== RAD50 interactor 1 (RINT1), Sus scrofa ==

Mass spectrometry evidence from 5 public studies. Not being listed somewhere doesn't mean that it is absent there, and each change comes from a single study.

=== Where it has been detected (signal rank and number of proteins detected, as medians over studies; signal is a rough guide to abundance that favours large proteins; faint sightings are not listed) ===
pancreas | #2400 of 6500 (2 studies, 1600 to 3200)
endometrium | #2600 of 5100 (1 study)
proximal colon | #2300 of 3500 (1 study)
pancreatic ductal organoids | #4400 of 8300 (1 study)